Acylcarnitines in Caenorhabditis elegans embryos from parents fed E. coli HB101

Embryos were collected from C. elegans hermaphrodites raised on Escherichia coli HB101, a common laboratory food. This is the control condition of a study on how parents' infection with the soil pathogen Pseudomonas vranovensis protects their offspring. Acylcarnitines are fatty acids joined to carnitine so they can be carried into mitochondria for beta-oxidation, and they were measured by liquid chromatography–mass spectrometry.

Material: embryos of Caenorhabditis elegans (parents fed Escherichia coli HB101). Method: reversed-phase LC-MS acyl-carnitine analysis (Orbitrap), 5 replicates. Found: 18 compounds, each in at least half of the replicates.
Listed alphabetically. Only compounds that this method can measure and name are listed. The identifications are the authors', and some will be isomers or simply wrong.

| name | found in |
| --- | --- |
| CAR 12:0 | 3/5 |
| CAR 12:1;O | 5/5 |
| CAR 14:0 | 4/5 |
| CAR 14:1 | 3/5 |
| CAR 15:0 | 4/5 |
| CAR 16:1;O | 3/5 |
| CAR 17:0 | 5/5 |
| CAR 18:0 | 4/5 |
| CAR 18:1 | 4/5 |
| CAR 18:2 | 4/5 |
| CAR 2:0 | 5/5 |
| CAR 3:0 | 5/5 |
| CAR 3:0;O | 3/5 |
| CAR 5:0 | 3/5 |
| CAR 6:0 | 3/5 |
| CAR 7:0 | 3/5 |
| CAR 9:0 | 4/5 |
| Carnitine | 5/5 |

Free carnitine and acetylcarnitine (CAR 2:0) were detected, as were short-, medium- and long-chain species up to 18 carbons, including unsaturated and hydroxylated forms. Odd-chain species such as CAR 15:0 and CAR 17:0 fit the branched C15 and C17 fatty acids that C. elegans makes, though these measurements do not show branching.